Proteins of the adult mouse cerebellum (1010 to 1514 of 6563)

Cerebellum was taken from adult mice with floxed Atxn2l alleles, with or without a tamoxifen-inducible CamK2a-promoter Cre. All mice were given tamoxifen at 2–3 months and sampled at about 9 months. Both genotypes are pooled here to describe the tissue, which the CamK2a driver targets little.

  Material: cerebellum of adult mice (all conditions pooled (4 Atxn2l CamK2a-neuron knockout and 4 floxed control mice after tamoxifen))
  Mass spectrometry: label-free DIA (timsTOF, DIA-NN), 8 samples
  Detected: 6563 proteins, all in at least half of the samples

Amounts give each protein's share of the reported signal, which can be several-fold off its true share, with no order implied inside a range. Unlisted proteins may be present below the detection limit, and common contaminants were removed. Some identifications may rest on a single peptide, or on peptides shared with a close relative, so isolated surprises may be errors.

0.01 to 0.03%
  AAMP
  ABCF2
  ABHD12
  ABHD16A
  ABLIM1
  ACAA1
  ACAD8
  ACIN1
  ACOT11
  ACTR10
  ACYP1
  ADAM23
  ADAP1
  ADSS2
  AGK
  AGL
  AGO2
  AGPAT3
  AHNAK
  AIMP2
  AK3
  AK4P3
  AKAP2
  AKAP7
  ALDH4A1
  ALDH7A1
  AP1M1
  AP3D1
  APEX1
  APMAP
  APOO
  APP
  APPL1
  ARF4
  ARFGAP1
  ARGLU1
  ARHGAP21
  ARHGAP44
  ARHGEF7
  ARMC1
  ASPA
  ASPSCR1
  ASS1
  ATL2
  ATL3
  ATP2A3
  ATXN2
  BCAN
  BCAP31
  BCKDHA
  BCLAF1
  BECN1
  BLVRA
  BOLA3
  BROX
  BRSK1
  BRSK2
  BTF3
  BTF3L4
  C2CD2L
  CAB39
  CADM2
  CALU
  CAMKK2
  CAPN2
  CAPZA1
  CARHSP1
  CASKIN1
  CAT
  CAVIN1
  CBLN1
  CCDC88A
  CCDC92
  CD2BP2
  CDC37
  CDC42BPA
  CDC5L
  CDV3
  CELF2
  CHD4
  CIAPIN1
  CKAP4
  CKM
  CKMT1B
  CLCN3
  CLINT1
  CNDP2
  CNR1
  CNTFR
  COL4A1
  COPB2
  COPS7A
  COQ9
  COX17
  COX5A
  COX7C
  CPE
  CPNE6
  CRIP2
  CRKL
  CRYAB
  CSE1L
  CSK
  CSNK2A1
  CSTF2
  CTNND2
  CUL1
  CUL3
  CYFIP1
  CYRIA
  DAGLA
  DBT
  DCLK1
  DCPS
  DCTN3
  DCTN4
  DCUN1D1
  DDX6
  DGKZ
  DHX15
  DIP2B
  DIRAS1
  DLG3
  DLGAP1
  DNAJB11
  DNM2
  DPY30
  DPYSL3
  DST
  EEA1
  EEF1B2
  EEF1D
  EHD3
  EIF2S1
  EIF2S2
  EIF2S3
  EIF3A
  EIF3B
  EIF3G
  EIF3I
  EIF4A2
  EIF4B
  EIF4E
  EIF5
  ELAVL3
  EMC1
  EMD
  EML1
  ENSA
  EPS8L2
  ERC2
  ERH
  ERLIN2
  ERP44
  ESD
  ETF1
  EXOC7
  EZR
  FABP3
  Family with sequence similarity 131 member B (FAM131B) from Papio anubis
  FARP1
  FARSB
  FASN
  FBXO2
  FGF1
  FKBP3
  FKBP8
  FLOT2
  FNBP1
  FSCN1
  FSD1
  FTO
  FUNDC2
  GABBR2
  GABRA1
  GAPVD1
  GARS1
  GAS7
  GET3
  GGT7
  GIT1
  GJA1
  GLG1
  GLIPR2
  GLOD4
  GLRX3
  GLYR1
  GNA11
  GNA13
  GNAZ
  GNB5
  GNG11
  GPRC5B
  GPS1
  GRAMD1B
  GRIA1
  GRIA4
  GSK3B
  H1-4
  HARS1
  HCFC1
  HDGFL3
  HDLBP
  HIBCH
  HINT1
  HIP1
  HK2
  HMGB2
  HMGCL
  HMGCS1
  HMOX2
  HNRNPH1
  HNRNPUL1
  HOOK3
  HSD17B10
  HSD17B4
  HSPA1L
  HSPA2
  HSPH1
  IARS1
  ILKAP
  IMPACT
  IQSEC2
  ISOC2
  IST1
  ITPA
  KIF1A
  KIF2A
  KLC2
  KPNA4
  LANCL2
  LCMT1
  LGI2
  LPGAT1
  LRPPRC
  LRRC57
  LRRC8A
  LSM2
  LSM4
  LSM7
  LTA4H
  LUC7L
  LUC7L3
  LYN
  LYPLA2
  MACF1
  MACROD1
  MADD
  MAP1LC3A
  MAP2K4
  MAPK10
  MAPK15
  MAPRE1
  MARCKSL1
  MARK2
  MAT2B
  MCCC1
  MCU
  MESD
  METAP2
  MICU1
  MINK1
  MIX23
  MMUT
  MPP3
  MRAS
  MRPL16
  MSI2
  MTAP
  MTSS1
  MTX2
  MTX3
  MYCBP2
  MYDGF
  MYH11
  MYO1D
  NADK2
  NAE1
  NAP1L4
  NBEA
  NCAM2
  NCAN
  NCEH1
  NCS1
  NDUFA12
  NDUFA5
  NDUFB7
  NDUFS3
  NDUFS7
  NEGR1
  NF1
  NOP56
  NOP58
  NOS1
  NTRK2
  NUDT21
  OGT
  OLFM1
  OSBP
  OTUD6B
  OXSR1
  PACS1
  PACS2
  PAFAH1B3
  PAK2
  PARVA
  PCK2
  PCYT2
  PDCD5
  PDCD6
  PDE4B
  PDE5A
  PDIA6
  PFAS
  PFDN1
  PFDN4
  PFDN6
  PFKL
  PGM3
  PIP5K1C
  PITPNM1
  PKP4
  PLCB3
  PLEKHD1
  PMM2
  PNP
  POR
  PPFIA3
  PPIF
  PPM1E
  PPP1CA
  PPP1R12A
  PPP1R17
  PPP1R1B
  PPP2CB
  PPP2R5E
  PPP6R2
  PPT1
  PREP
  PREX1
  PRKCE
  PRKCSH
  PRPF19
  PRPF6
  PRPF8
  PRPSAP1
  PRPSAP2
  PRXL2B
  PSMA2
  PSMB3
  PSMB4
  PSMB5
  PSMC1
  PSMC4
  PSMD13
  PSMD3
  PSMD7
  PSMD9
  PSME1
  PSPC1
  PUF60
  QKI
  RAB11B
  RAB23
  RAD21
  RAP1GAP
  RAPGEF4
  RARS1
  RBM8A
  RELL2
  RHOT1
  ROMO1
  RPL14
  RPL23
  RPRD1B
  RPS15
  RPS26
  RPS6KA1
  RPS6KA5
  RRBP1
  RUVBL1
  SACM1L
  SAE1
  SAP18
  SAR1B
  SBDS
  SBF1
  SCAMP3
  SCN1B
  SCP2
  SEC13
  SEC22B
  SEC23A
  SEC31A
  SEC61B
  SERPINH1
  SF1
  SF3B1
  SF3B2
  SFXN1
  SGIP1
  SH3BGRL
  SHANK2
  SHMT2
  SLC1A6
  SLC25A1
  SLC25A13
  SLC25A18
  SLC25A25
  SLC27A1
  SLC27A4
  SLC2A1
  SLC30A9
  SLC7A14
  SMARCA2
  SMARCC2
  SMIM12
  U5 small nuclear ribonucleoprotein 200 kDa helicase (SNRNP200) from Phyllostomus discolor
  SNRNP70
  SNRPE
  SNRPF
  SNX1
  SNX12
  SNX2
  SOD1
  SOGA3
  SRP68
  SRP72
  SRPRB
  SRR
  SRSF11
  SRSF2
  SRSF4
  SSB
  STIM1
  STMN2
  STRBP
  STUB1
  STX6
  STX7
  STXBP5L
  SUB1
  SYNCRIP
  SYNE1
  SYNRG
  SYT7
  TARS1
  TBCB
  TCEA1
  TECR
  TIMM44
  TIMM8A
  TIPRL
  TM9SF2
  TMOD1
  TMX2
  TMX4
  TNC
  TOLLIP
  TOMM20
  TOP2B
  TPD52
  TPD52L2
  TPM2
  TPP2
  TPR
  TRA2B
  TRAF3
  TRIM3
  TRIM9
  TSFM
  TSPAN2
  TXNDC12
  U2AF1
  UBA2
  UBE2O
  UBE2Z
  UBQLN2
  UCHL3
  UFC1
  UFD1
  UFM1
  UPF1
  USO1
  USP7
  VBP1
  VPS16
  VPS33A
  VPS45
  VTI1A
  VWA8
  WASF1
  WBP11
  WDR13
  WDR5
  WNK1
  XPNPEP1
  YBX1
  YKT6
  YTHDF3
  ZC2HC1A
  ZFR
  ZNF207
  ZNF706
  ZRANB2